== Homo sapiens A0A1W2PNV4 Actin-related protein 2/3 complex subunit 1A ==

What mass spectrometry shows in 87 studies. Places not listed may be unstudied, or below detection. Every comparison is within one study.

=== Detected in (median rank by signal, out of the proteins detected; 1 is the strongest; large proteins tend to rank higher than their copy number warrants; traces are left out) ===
* memory T cells: no. 100 of 5500 (1 study)
* naive T cells: no. 120 of 5400 (1 study)
* thrombus: no. 86 of 1200 (1 study)
* foreskin fibroblasts: no. 280 of 7200 (1 study)
* SEM cells: no. 360 of 8100 (1 study)
* U251 cells: no. 350 of 5400 (1 study)
* KGN cells: no. 310 of 4100 (1 study)
* colon organoids: no. 230 of 2200 (1 study)
* SK-N-SH cells (Homo sapiens with Severe acute respiratory syndrome coronavirus 2): no. 340 of 4600 (1 study)
* JeKo-1 cells: no. 390 of 5500 (1 study)
* thoracic aorta: no. 460 of 6800 (1 study)
* uterine fluid: no. 280 of 2400 (1 study)
* podocytes: no. 320 of 2900 (1 study)
* Mast97 cells: no. 590 of 8700 (1 study)
* N/TERT keratinocytes: no. 490 of 4700 (1 study)
* meningioma: no. 340 of 2100 (1 study)
* MAST109 cells: no. 700 of 8700 (1 study)
* IMR-90 cells: no. 650 of 7500 (1 study)
* enteroids: no. 600 of 6300 (1 study)
* NCI-H1568 cells: no. 650 of 7200 (1 study)
* granulosa cells: no. 500 of 4000 (2 studies)
* Ewing sarcoma cells: no. 680 of 7300 (1 study)
* keratinocytes: no. 490 of 3700 (2 studies, 450 to 530)
* colon mucosa: no. 450 of 3100 (2 studies, 420 to 480)
* gingival fibroblasts (Homo sapiens with Human alphaherpesvirus 1): no. 600 of 5200 (1 study)
* bone marrow mesenchymal stromal cells: no. 650 of 5800 (1 study)
* UPMM3 cells: no. 490 of 3200 (1 study)
* SW1463 cells: no. 810 of 8600 (1 study)
* UPMM2 cells: no. 480 of 3000 (1 study)
* synovial fibroblasts: no. 700 of 6000 (1 study)
* hTERT RPE-1 cells: no. 330 of 1300 (1 study)
* dermal lymphatic endothelial cells: no. 620 of 4600 (1 study)
* KCNR cells: no. 870 of 8700 (1 study)
* PSN1 cells: no. 880 of 8900 (1 study)
* menstrual blood-derived mesenchymal stem cells: no. 340 of 1300 (1 study)
* white matter: no. 800 of 6900 (1 study)
* OVCAR-8 cells: no. 470 of 2300 (1 study)
* meninges: no. 490 of 2400 (1 study)
* GAMG cells: no. 860 of 7400 (1 study)
* UPMD2 cells: no. 570 of 3200 (1 study)
* Huh7 cells (Homo sapiens with Severe acute respiratory syndrome coronavirus 2): no. 650 of 4200 (1 study)
* embryoid bodies: no. 870 of 7200 (1 study)
* intestinal epithelial cell monolayers: no. 800 of 5500 (1 study)
* MRC-5 cells: no. 390 of 1300 (1 study)
* CuFi-5 cells: no. 670 of 3700 (1 study)
* OE33 cells: no. 830 of 5500 (1 study)
* RC-K8 cells: no. 1100 of 7800 (1 study)
* brown adipocytes: no. 660 of 3100 (1 study)
* mesenchymal stem cells: no. 770 of 3000 (2 studies, 290 to 1200)
* PNT1A cells: no. 1100 of 5300 (1 study)
* occipital artery: no. 990 of 4200 (1 study)
* umbilical vein endothelial cells: no. 740 of 2200 (2 studies, 350 to 1100)
* A375 cells: no. 1200 of 5900 (4 studies, 820 to 2800)
* 92-1 cells: no. 880 of 2900 (1 study)
* epithelial cells: no. 880 of 2900 (1 study)
* MelJuso cells: no. 980 of 3400 (1 study)
* A549-hACE2 cells (Homo sapiens with Severe acute respiratory syndrome coronavirus 2): no. 1400 of 6700 (1 study)
* A549-hACE2 cells: no. 1400 of 6700 (1 study)
* HMC3 cells: no. 1600 of 8200 (1 study)
* iPSC-derived dopaminergic neurons: no. 1700 of 8800 (1 study)
* temporal artery: no. 1200 of 4200 (1 study)
* A375R cells: no. 1400 of 5600 (1 study)
* muscle-tendon tissue: no. 1000 of 3000 (1 study)
* liver microtissues: no. 700 of 1300 (1 study)
* iPSC-derived cardiomyocytes: no. 1700 of 6500 (3 studies, 1000 to 1900)
* breast: no. 1800 of 7300 (1 study)
* hTERT-BJ-5ta fibroblasts: no. 1000 of 2300 (1 study)
* hepatocyte spheroids: no. 1300 of 3700 (1 study)
* SK-BR-3 cells: no. 1300 of 3200 (1 study)
* NCI-H929 cells: no. 2200 of 8500 (1 study)
* JJN-3 cells: no. 2300 of 8400 (1 study)
* high-grade glioma: no. 1300 of 2300 (1 study)
* epidermis: no. 1300 of 1900 (1 study)
* intracellular in epithelial cells (Pseudomonas aeruginosa with Homo sapiens): no. 1900 of 4200 (1 study)
* Caki-1 cells: no. 1400 of 2200 (1 study)
* HFE145 cells: no. 1500 of 2400 (1 study)
* soleus muscle: no. 3100 of 5800 (1 study)

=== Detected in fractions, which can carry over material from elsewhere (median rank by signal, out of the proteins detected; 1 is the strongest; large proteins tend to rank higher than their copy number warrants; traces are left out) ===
* platelets, secretome: no. 130 of 1900 (1 study)
* MHCCLM3 cells, extracellular vesicles: no. 170 of 1500 (1 study)
* MHCC97L cells, extracellular vesicles: no. 170 of 1500 (1 study)
* MCF10A cells, extracellular vesicles: no. 240 of 2100 (1 study)
* IMR-90 cells, insoluble fraction: no. 480 of 7300 (1 study)
* MEG-01 cells, secretome: no. 310 of 2300 (1 study)
* RPE-1 cells, cell-derived extracellular matrix: no. 250 of 1200 (1 study)
* MDA-MB-231 cells, extracellular vesicles: no. 400 of 2100 (1 study)
* JEG-3 cells, extracellular vesicles: no. 360 of 1600 (1 study)
* IMR-90 cells, soluble fraction: no. 800 of 7100 (1 study)
* JEG-3 cells, extracellular vesicles (Homo sapiens with Zika virus): no. 410 of 1600 (1 study)
* 16HBE14o- cells, microvesicles: no. 660 of 3800 (1 study)
* cerebral cortex, microvessels: no. 860 of 6100 (1 study)
* breast adipose tissue, extracellular vesicles: no. 530 of 2300 (1 study)
* glioblastoma cells, culture medium: no. 570 of 2300 (1 study)
* amniotic fluid, extracellular vesicles: no. 760 of 3400 (1 study)
* 16HBE14o- cells, microvesicles (Homo sapiens with Mycobacteroides abscessus): no. 1000 of 4500 (1 study)
* HEK293F cells, cytoplasm: no. 1400 of 5700 (1 study)
* naive pluripotent stem cells, chromatin: no. 1400 of 5600 (1 study)

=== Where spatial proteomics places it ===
* actin cytoskeleton: HEK293 cells

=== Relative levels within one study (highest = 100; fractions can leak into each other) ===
* foreskin fibroblasts 100, induced pluripotent stem cells 46, embryoid bodies 41
* Jurkat cells 100, SK-N-AS cells 76, CAL-33 cells 72, HEK293T cells 40

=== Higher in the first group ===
* human cerebral organoids derived from stem cells; day 43 vs day 0 of differentiation: 1.4x (n=4)
* human cerebral organoids derived from stem cells; day 70 vs day 0 of differentiation: 1.8x (n=4)
* human cerebral organoids derived from stem cells; day 120 vs day 0 of differentiation: 1.8x (n=4)
* human iPSC-derived cardiomyocytes; day 60 vs day 5 of maturation, cTnC D65A mutant: 2.6x (n=3)
* human KOLF2.1J iPSCs differentiated into neurons in culture; day 7 of neuronal differentiation vs undifferentiated iPSCs: 2.4x (n=5)
* human KOLF2.1J iPSCs differentiated into neurons in culture; day 10 of neuronal differentiation vs undifferentiated iPSCs: 3x (n=5)
* human KOLF2.1J iPSCs differentiated into neurons in culture; day 14 of neuronal differentiation vs undifferentiated iPSCs: 3.7x (n=5)
* human KOLF2.1J iPSCs differentiated into neurons in culture; day 21 of neuronal differentiation vs undifferentiated iPSCs: 3.2x (n=5)
* human KOLF2.1J iPSCs differentiated into neurons in culture; day 28 of neuronal differentiation vs undifferentiated iPSCs: 2.9x (n=5)

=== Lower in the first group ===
* human HT-29 colorectal adenocarcinoma cells; 50 µM mitragynine (24 h) vs DMSO vehicle: quantified only in vehicle control (n=5)

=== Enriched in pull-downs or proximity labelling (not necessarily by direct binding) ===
* pull-downs from the cytoplasmic fraction of DSP-crosslinked human HEK293-F cells; anti-CCT3 IP vs mock IgG IP, cytoplasmic fraction: quantified only in cytoplasm CCT3 (n=4)

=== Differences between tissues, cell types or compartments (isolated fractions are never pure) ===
* Homo sapiens; fibroblasts vs embryonic stem cells: 1.9x lower (n=3)
* Homo sapiens; fibroblasts vs iPSCs: 2.2x higher (n=3)
* Homo sapiens; HT-29 cells vs iPSCs: 1.5x higher (n=3)
* Homo sapiens; RKO cells vs iPSCs: 1.4x higher (n=3)